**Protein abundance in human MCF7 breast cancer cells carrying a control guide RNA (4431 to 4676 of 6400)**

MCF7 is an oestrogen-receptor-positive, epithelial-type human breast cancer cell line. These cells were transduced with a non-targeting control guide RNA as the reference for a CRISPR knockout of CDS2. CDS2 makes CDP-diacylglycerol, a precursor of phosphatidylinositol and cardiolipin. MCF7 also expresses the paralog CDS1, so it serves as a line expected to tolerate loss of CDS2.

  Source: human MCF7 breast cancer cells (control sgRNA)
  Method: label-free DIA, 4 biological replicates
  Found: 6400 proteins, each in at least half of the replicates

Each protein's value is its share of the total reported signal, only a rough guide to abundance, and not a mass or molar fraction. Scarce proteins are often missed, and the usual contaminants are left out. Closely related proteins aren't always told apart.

rank	symbol	protein_id	description	amount (ppm)	detected_in
4431	APPBP2	Q92624	Amyloid protein-binding protein 2	14	4/4
4432	NUB1	Q9Y5A7	NEDD8 ultimate buster 1	14	4/4
4433	P3H1	Q32P28	Prolyl 3-hydroxylase 1	14	4/4
4434	HOMER3	Q9NSC5	Homer protein homolog 3	14	4/4
4435	INTS2	Q9H0H0	Integrator complex subunit 2	14	4/4
4436	UBAC1	Q9BSL1	Ubiquitin-associated domain-containing protein 1	14	4/4
4437	NUSAP1	Q9BXS6	Nucleolar and spindle-associated protein 1	14	4/4
4438	POMT2	Q9UKY4	Protein O-mannosyl-transferase 2	14	4/4
4439	TUSC3	Q13454	Dolichyl-diphosphooligosaccharide--protein glycosyltransferase subunit TUSC3	14	4/4
4440	RPP25	Q9BUL9	Ribonuclease P protein subunit p25	14	4/4
4441	C1orf198	Q9H425	Uncharacterized protein C1orf198	14	4/4
4442	LYPD3	O95274	Ly6/PLAUR domain-containing protein 3	14	4/4
4443	TRIM11	Q96F44	E3 ubiquitin-protein ligase TRIM11	14	4/4
4444	COMMD10	Q9Y6G5	COMM domain-containing protein 10	14	4/4
4445	GPRC5C	Q9NQ84	G-protein coupled receptor family C group 5 member C	14	4/4
4446	RARA	P10276	Retinoic acid receptor alpha	14	4/4
4447	WARS2	Q9UGM6	Tryptophan--tRNA ligase, mitochondrial	14	4/4
4448	BMP7	P18075	Bone morphogenetic protein 7	14	4/4
4449	C5orf24	Q7Z6I8	UPF0461 protein C5orf24	14	4/4
4450	TRABD	Q9H4I3	TraB domain-containing protein	14	4/4
4451	RIMOC1	A6NDU8	RAB7A-interacting MON1-CCZ1 complex subunit 1	14	3/4
4452	MBOAT1	Q6ZNC8	Membrane-bound glycerophospholipid O-acyltransferase 1	14	4/4
4453	ZNG1A	Q9BRT8	Zinc-regulated GTPase metalloprotein activator 1A	14	4/4
4454	CHCHD6	Q9BRQ6	MICOS complex subunit MIC25	14	4/4
4455	MBNL3	Q9NUK0	Muscleblind-like protein 3	14	4/4
4456	COMMD6	Q7Z4G1	COMM domain-containing protein 6	14	4/4
4457	ADGRG6	Q86SQ4	Adhesion G-protein coupled receptor G6	14	4/4
4458	ACSS3	Q9H6R3	Acyl-CoA synthetase short-chain family member 3, mitochondrial	14	4/4
4459	CDC42BPG	Q6DT37	Serine/threonine-protein kinase MRCK gamma	14	4/4
4460	MCUB	Q9NWR8	Calcium uniporter regulatory subunit MCUb, mitochondrial	14	4/4
4461	CTSL	P07711	Procathepsin L	14	4/4
4462	MRPL42	Q9Y6G3	Large ribosomal subunit protein mL42	14	4/4
4463	RANBP10	Q6VN20	Ran-binding protein 10	14	4/4
4464	SNIP1	Q8TAD8	Smad nuclear-interacting protein 1	14	4/4
4465	LENG9	Q96B70	Leukocyte receptor cluster member 9	14	4/4
4466	DOK1	Q99704	Docking protein 1	14	4/4
4467	TSR3	Q9UJK0	18S rRNA aminocarboxypropyltransferase	14	4/4
4468	TYW5	A2RUC4	tRNA wybutosine-synthesizing protein 5	14	4/4
4469	SLC38A10	Q9HBR0	Solute carrier family 38 member 10	14	4/4
4470	AKTIP	Q9H8T0	AKT-interacting protein	14	4/4
4471	MAP7D1	Q3KQU3	MAP7 domain-containing protein 1	14	4/4
4472	SLC25A25	Q6KCM7	Mitochondrial adenyl nucleotide antiporter SLC25A25	14	4/4
4473	PPFIA3/PPFIA1	O75145	Liprin-alpha-3	14	4/4
4474	PARD3	Q8TEW0	Partitioning defective 3 homolog	14	4/4
4475	CUL7	Q14999	Cullin-7	14	4/4
4476	TXN2	Q99757	Thioredoxin, mitochondrial	14	4/4
4477	NUDT12	Q9BQG2	NAD-capped RNA hydrolase NUDT12	14	4/4
4478	CBLL1	Q75N03	E3 ubiquitin-protein ligase Hakai	14	4/4
4479	RHPN1	Q8TCX5	Rhophilin-1	14	4/4
4480	POLA1	P09884	DNA polymerase alpha catalytic subunit	14	4/4
4481	SFT2D3	Q587I9	Vesicle transport protein SFT2C	14	4/4
4482	METTL14	Q9HCE5	N(6)-adenosine-methyltransferase non-catalytic subunit METTL14	14	4/4
4483	NUDT15	Q9NV35	Nucleotide triphosphate diphosphatase NUDT15	14	4/4
4484	KIAA0319L	Q8IZA0	Dyslexia-associated protein KIAA0319-like protein	14	4/4
4485	B3GALT6	Q96L58	Beta-1,3-galactosyltransferase 6	14	4/4
4486	HDDC3	Q8N4P3	Guanosine-3',5'-bis(diphosphate) 3'-pyrophosphohydrolase MESH1	14	4/4
4487	EDEM3	Q9BZQ6	ER degradation-enhancing alpha-mannosidase-like protein 3	14	4/4
4488	PPP1R11	O60927	E3 ubiquitin-protein ligase PPP1R11	14	4/4
4489	PSEN1	P49768	Presenilin-1	14	4/4
4490	TTC5	Q8N0Z6	Tetratricopeptide repeat protein 5	14	4/4
4491	ADIPOR2	Q86V24	Adiponectin receptor protein 2	14	4/4
4492	TXNIP	Q9H3M7	Thioredoxin-interacting protein	14	4/4
4493	TBPL1	P62380	TATA box-binding protein-like 1	14	4/4
4494	CDC45	O75419	Cell division control protein 45 homolog	14	4/4
4495	WDR13	Q9H1Z4	WD repeat-containing protein 13	14	4/4
4496	SLC9A1	P19634	Sodium/hydrogen exchanger 1	14	4/4
4497	XYLT2	Q9H1B5	Xylosyltransferase 2	14	4/4
4498	POP7	O75817	Ribonuclease P protein subunit p20	14	4/4
4499	WDR70	Q9NW82	WD repeat-containing protein 70	14	4/4
4500	AURKB	Q96GD4	Aurora kinase B	14	4/4
4501	COQ3	Q9NZJ6	Ubiquinone biosynthesis O-methyltransferase, mitochondrial	14	4/4
4502	LAMB2	P55268	Laminin subunit beta-2	14	4/4
4503	EHBP1L1	Q8N3D4	EH domain-binding protein 1-like protein 1	14	4/4
4504	GORAB	Q5T7V8	RAB6-interacting golgin	14	4/4
4505	PHLDA3	Q9Y5J5	Pleckstrin homology-like domain family A member 3	14	4/4
4506	ISG20L2	Q9H9L3	Interferon-stimulated 20 kDa exonuclease-like 2	14	4/4
4507	USE1	Q9NZ43	Vesicle transport protein USE1	14	4/4
4508	ACYP2	P14621	Acylphosphatase-2	14	4/4
4509	C6orf132	Q5T0Z8	Uncharacterized protein C6orf132	14	4/4
4510	CWC27	Q6UX04	Spliceosome-associated protein CWC27 homolog	14	4/4
4511	UAP1	Q16222	UDP-N-acetylhexosamine pyrophosphorylase	14	4/4
4512	Q6ZSR9	Q6ZSR9	Uncharacterized protein FLJ45252	14	4/4
4513	PTPN9	P43378	Tyrosine-protein phosphatase non-receptor type 9	14	4/4
4514	WDR45	Q9Y484	WD repeat domain phosphoinositide-interacting protein 4	14	4/4
4515	MTG1	Q9BT17	Mitochondrial ribosome-associated GTPase 1	14	4/4
4516	PHAF1	Q9BSU1	Phagosome assembly factor 1	14	4/4
4517	CC2D1B	Q5T0F9	Coiled-coil and C2 domain-containing protein 1B	14	4/4
4518	TBCEL	Q5QJ74	Tubulin-specific chaperone cofactor E-like protein	14	4/4
4519	NDUFAB1	O14561	Acyl carrier protein, mitochondrial	14	4/4
4520	AGPAT5	Q9NUQ2	1-acyl-sn-glycerol-3-phosphate acyltransferase epsilon	14	4/4
4521	FNBP1	Q96RU3	Formin-binding protein 1	14	4/4
4522	PTPRS	Q13332	Receptor-type tyrosine-protein phosphatase S	14	4/4
4523	PCF11	O94913	Pre-mRNA cleavage complex 2 protein Pcf11	14	4/4
4524	BSPRY	Q5W0U4	B box and SPRY domain-containing protein	14	4/4
4525	POLR3A	O14802	DNA-directed RNA polymerase III subunit RPC1	14	4/4
4526	ARL5B/ARL5A	Q96KC2	ADP-ribosylation factor-like protein 5B	14	4/4
4527	TASOR2	Q5VWN6	Protein TASOR 2	14	4/4
4528	SMC6	Q96SB8	Structural maintenance of chromosomes protein 6	14	4/4
4529	JMY	Q8N9B5	Junction-mediating and -regulatory protein	13	4/4
4530	AP4S1	Q9Y587	AP-4 complex subunit sigma-1	13	4/4
4531	DTNBP1	Q96EV8	Dysbindin	13	4/4
4532	MB21D2	Q8IYB1	Nucleotidyltransferase MB21D2	13	4/4
4533	VPS33A	Q96AX1	Vacuolar protein sorting-associated protein 33A	13	4/4
4534	MAP2K6	P52564	Dual specificity mitogen-activated protein kinase kinase 6	13	4/4
4535	IGFBP2	P18065	Insulin-like growth factor-binding protein 2	13	4/4
4536	VPS50	Q96JG6	Syndetin	13	4/4
4537	SWAP70	Q9UH65	Switch-associated protein 70	13	4/4
4538	CDK7	P50613	Cyclin-dependent kinase 7	13	4/4
4539	EEF2K	O00418	Eukaryotic elongation factor 2 kinase	13	4/4
4540	FCHO2	Q0JRZ9	F-BAR domain only protein 2	13	4/4
4541	COMMD9	Q9P000	COMM domain-containing protein 9	13	4/4
4542	COL12A1	Q99715	Collagen alpha-1(XII) chain	13	4/4
4543	SPATA33	Q96N06	Spermatogenesis-associated protein 33	13	4/4
4544	RFX5	P48382	DNA-binding protein RFX5	13	4/4
4545	RABEPK	Q7Z6M1	Rab9 effector protein with kelch motifs	13	4/4
4546	TTC27	Q6P3X3	Tetratricopeptide repeat protein 27	13	4/4
4547	EPB41	P11171	Protein 4.1	13	4/4
4548	DNAJC15	Q9Y5T4	DnaJ homolog subfamily C member 15	13	4/4
4549	ARMCX2	Q7L311	Armadillo repeat-containing X-linked protein 2	13	4/4
4550	AARSD1	Q9BTE6	Alanyl-tRNA editing protein Aarsd1	13	4/4
4551	INTS5	Q6P9B9	Integrator complex subunit 5	13	4/4
4552	MINDY3	Q9H8M7	Ubiquitin carboxyl-terminal hydrolase MINDY-3	13	4/4
4553	EP400	Q96L91	E1A-binding protein p400	13	4/4
4554	AGA	P20933	N(4)-(beta-N-acetylglucosaminyl)-L-asparaginase	13	4/4
4555	UTP11	Q9Y3A2	Probable U3 small nucleolar RNA-associated protein 11	13	4/4
4556	PYGO2	Q9BRQ0	Pygopus homolog 2	13	4/4
4557	PPP2R2C	Q9Y2T4	Serine/threonine-protein phosphatase 2A 55 kDa regulatory subunit B gamma isoform	13	4/4
4558	TASOR	Q9UK61	Protein TASOR	13	4/4
4559	COQ8B	Q96D53	Atypical kinase COQ8B, mitochondrial	13	4/4
4560	OSBPL11	Q9BXB4	Oxysterol-binding protein-related protein 11	13	4/4
4561	RAPH1	Q70E73	Ras-associated and pleckstrin homology domains-containing protein 1	13	4/4
4562	MED1	Q15648	Mediator of RNA polymerase II transcription subunit 1	13	4/4
4563	PRKAB1	Q9Y478	5'-AMP-activated protein kinase subunit beta-1	13	4/4
4564	SRFBP1	Q8NEF9	Serum response factor-binding protein 1	13	4/4
4565	DYNLL2	Q96FJ2	Dynein light chain 2, cytoplasmic	13	4/4
4566	AKAP10	O43572	A-kinase anchor protein 10, mitochondrial	13	4/4
4567	ARHGEF26	Q96DR7	Rho guanine nucleotide exchange factor 26	13	4/4
4568	FBRS	Q9HAH7	Probable fibrosin-1	13	4/4
4569	CLMN	Q96JQ2	Calmin	13	4/4
4570	ERCC6L	Q2NKX8	DNA excision repair protein ERCC-6-like	13	4/4
4571	RNF14	Q9UBS8	E3 ubiquitin-protein ligase RNF14	13	4/4
4572	GABPB1	Q06547	GA-binding protein subunit beta-1	13	4/4
4573	PHF10	Q8WUB8	PHD finger protein 10	13	4/4
4574	SAPCD2	Q86UD0	Suppressor APC domain-containing protein 2	13	4/4
4575	PTDSS2	Q9BVG9	Phosphatidylserine synthase 2	13	4/4
4576	USP36	Q9P275	Ubiquitin carboxyl-terminal hydrolase 36	13	4/4
4577	ERLEC1	Q96DZ1	Endoplasmic reticulum lectin 1	13	4/4
4578	PANK2	Q9BZ23	Pantothenate kinase 2, mitochondrial	13	4/4
4579	SAAL1	Q96ER3	Protein SAAL1	13	4/4
4580	SEC14L1	Q92503	SEC14-like protein 1	13	4/4
4581	INTS9	Q9NV88	Integrator complex subunit 9	13	4/4
4582	MYO19	Q96H55	Unconventional myosin-XIX	13	4/4
4583	DNMBP	Q6XZF7	Dynamin-binding protein	13	4/4
4584	TTI1	O43156	TELO2-interacting protein 1 homolog	13	4/4
4585	Mgu	P10746	Uroporphyrinogen-III synthase	13	4/4
4586	INCENP	Q9NQS7	Inner centromere protein	13	4/4
4587	GPATCH8	Q9UKJ3	G patch domain-containing protein 8	13	4/4
4588	ZNFX1	Q9P2E3	NFX1-type zinc finger-containing protein 1	13	4/4
4589	RNF149	Q8NC42	E3 ubiquitin-protein ligase RNF149	13	4/4
4590	DIS3L2	Q8IYB7	DIS3-like exonuclease 2	13	4/4
4591	MECR	Q9BV79	Enoyl-[acyl-carrier-protein] reductase, mitochondrial	13	4/4
4592	USP13	Q92995	Ubiquitin carboxyl-terminal hydrolase 13	13	4/4
4593	PIK3C2B	O00750	Phosphatidylinositol 4-phosphate 3-kinase C2 domain-containing subunit beta	13	4/4
4594	ZFHX3	Q15911	Zinc finger homeobox protein 3	13	4/4
4595	ATXN1L	P0C7T5	Ataxin-1-like	13	4/4
4596	PLSCR3	Q9NRY6	Phospholipid scramblase 3	13	4/4
4597	CACNG4	Q9UBN1	Voltage-dependent calcium channel gamma-4 subunit	13	4/4
4598	DENND4C	Q5VZ89	DENN domain-containing protein 4C	13	4/4
4599	GCFC2	P16383	Intron Large complex component GCFC2	13	4/4
4600	HEATR3	Q7Z4Q2	HEAT repeat-containing protein 3	13	4/4
4601	NACC2/NACC1	Q96BF6	Nucleus accumbens-associated protein 2	13	4/4
4602	PREPL	Q4J6C6	Prolyl endopeptidase-like	13	4/4
4603	USP22	Q9UPT9	Ubiquitin carboxyl-terminal hydrolase 22	13	4/4
4604	ALG9	Q9H6U8	Alpha-1,2-mannosyltransferase ALG9	13	4/4
4605	REEP3	Q6NUK4	Receptor expression-enhancing protein 3	13	4/4
4606	MPHOSPH6	Q99547	M-phase phosphoprotein 6	13	4/4
4607	PDF	Q9HBH1	Peptide deformylase, mitochondrial	13	4/4
4608	FAM174B	Q3ZCQ3	Membrane protein FAM174B	13	4/4
4609	ICA1	Q05084	Islet cell autoantigen 1	13	4/4
4610	USP19	O94966	Ubiquitin carboxyl-terminal hydrolase 19	13	4/4
4611	WWP1	Q9H0M0	NEDD4-like E3 ubiquitin-protein ligase WWP1	13	4/4
4612	MSL1	Q68DK7	Male-specific lethal 1 homolog	13	4/4
4613	CCDC186	Q7Z3E2	Coiled-coil domain-containing protein 186	13	4/4
4614	SELENOS	Q9BQE4	Selenoprotein S	13	4/4
4615	THADA	Q6YHU6	tRNA (32-2'-O)-methyltransferase regulator THADA	13	4/4
4616	AFAP1	Q8N556	Actin filament-associated protein 1	13	4/4
4617	RAPGEF1	Q13905	Rap guanine nucleotide exchange factor 1	13	4/4
4618	ECI2	O75521	Enoyl-CoA delta isomerase 2	13	4/4
4619	PET100	P0DJ07	Protein PET100 homolog, mitochondrial	13	4/4
4620	ARHGAP12	Q8IWW6	Rho GTPase-activating protein 12	13	4/4
4621	CD99	P14209	CD99 antigen	13	4/4
4622	PPFIBP1	Q86W92	Liprin-beta-1	13	4/4
4623	ANKRD35	Q8N283	Ankyrin repeat domain-containing protein 35	13	4/4
4624	ATP6V1F	Q16864	V-type proton ATPase subunit F	13	4/4
4625	SLC49A4	Q96SL1	Solute carrier family 49 member 4	13	4/4
4626	GTF2H4	Q92759	General transcription factor IIH subunit 4	13	4/4
4627	UBXN6	Q9BZV1	UBX domain-containing protein 6	13	4/4
4628	ZFAND6	Q6FIF0	AN1-type zinc finger protein 6	13	4/4
4629	RBPMS	Q93062	RNA-binding protein with multiple splicing	13	4/4
4630	MED16	Q9Y2X0	Mediator of RNA polymerase II transcription subunit 16	13	4/4
4631	CCDC127	Q96BQ5	Coiled-coil domain-containing protein 127	13	4/4
4632	CLN6	Q9NWW5	Ceroid-lipofuscinosis neuronal protein 6	13	4/4
4633	ATAD2B	Q9ULI0	ATPase family AAA domain-containing protein 2B	13	4/4
4634	SHPRH	Q149N8	E3 ubiquitin-protein ligase SHPRH	13	4/4
4635	EVL	Q9UI08	Ena/VASP-like protein	13	4/4
4636	FRA10AC1	Q70Z53	Protein FRA10AC1	13	4/4
4637	CAB39L	Q9H9S4	Calcium-binding protein 39-like	13	4/4
4638	BRPF1	P55201	Peregrin	12	4/4
4639	NUDT19	A8MXV4	Acyl-coenzyme A diphosphatase NUDT19	12	4/4
4640	PICK1	Q9NRD5	PRKCA-binding protein	12	4/4
4641	AHDC1	Q5TGY3	Transcription factor Gibbin	12	4/4
4642	SCUBE2	Q9NQ36	Signal peptide, CUB and EGF-like domain-containing protein 2	12	4/4
4643	RTL8C/RTL8A	A6ZKI3	Retrotransposon Gag-like protein 8C	12	4/4
4644	MED14	O60244	Mediator of RNA polymerase II transcription subunit 14	12	4/4
4645	GLMN	Q92990	Glomulin	12	4/4
4646	RHOF	Q9HBH0	Rho-related GTP-binding protein RhoF	12	4/4
4647	SMPD2	O60906	Sphingomyelin phosphodiesterase 2	12	4/4
4648	MZT2B/MZT2A	Q6NZ67	Mitotic-spindle organizing protein 2B	12	4/4
4649	FAM32A	Q9Y421	Protein FAM32A	12	4/4
4650	NUBPL	Q8TB37	Iron-sulfur cluster transfer protein NUBPL	12	4/4
4651	TMSB4X	P62328	Thymosin beta-4	12	4/4
4652	TGIF1/TGIF2	Q15583	Homeobox protein TGIF1	12	4/4
4653	MUL1	Q969V5	Mitochondrial ubiquitin ligase activator of NFKB 1	12	4/4
4654	TSC22D1	Q15714	TSC22 domain family protein 1	12	4/4
4655	ANKLE2	Q86XL3	Ankyrin repeat and LEM domain-containing protein 2	12	4/4
4656	MREG	Q8N565	Melanoregulin	12	4/4
4657	RRN3	Q9NYV6	RNA polymerase I-specific transcription initiation factor RRN3	12	4/4
4658	ZBTB7A	O95365	Zinc finger and BTB domain-containing protein 7A	12	4/4
4659	SELENOO	Q9BVL4	Protein adenylyltransferase SelO, mitochondrial	12	4/4
4660	PARS2	Q7L3T8	Probable proline--tRNA ligase, mitochondrial	12	4/4
4661	SNX11	Q9Y5W9	Sorting nexin-11	12	4/4
4662	MAGI1	Q96QZ7	Membrane-associated guanylate kinase, WW and PDZ domain-containing protein 1	12	4/4
4663	MED13	Q9UHV7	Mediator of RNA polymerase II transcription subunit 13	12	4/4
4664	ZMAT2	Q96NC0	Zinc finger matrin-type protein 2	12	4/4
4665	MADD	Q8WXG6	MAP kinase-activating death domain protein	12	4/4
4666	LEKR1	Q6ZMV7	Protein LEKR1	12	4/4
4667	TOE1	Q96GM8	Target of EGR1 protein 1	12	4/4
4668	OFD1	O75665	Centriole and centriolar satellite protein OFD1	12	4/4
4669	DTWD2	Q8NBA8	tRNA-uridine aminocarboxypropyltransferase 2	12	4/4
4670	MROH1	Q8NDA8	Maestro heat-like repeat-containing protein family member 1	12	4/4
4671	TTC9C	Q8N5M4	Tetratricopeptide repeat protein 9C	12	4/4
4672	RCOR3	Q9P2K3	REST corepressor 3	12	4/4
4673	GTF2E2	P29084	Transcription initiation factor IIE subunit beta	12	4/4
4674	GLT8D1	Q68CQ7	Glycosyltransferase 8 domain-containing protein 1	12	4/4
4675	GOLT1B	Q9Y3E0	Vesicle transport protein GOT1B	12	4/4
4676	C2CD5	Q86YS7	C2 domain-containing protein 5	12	4/4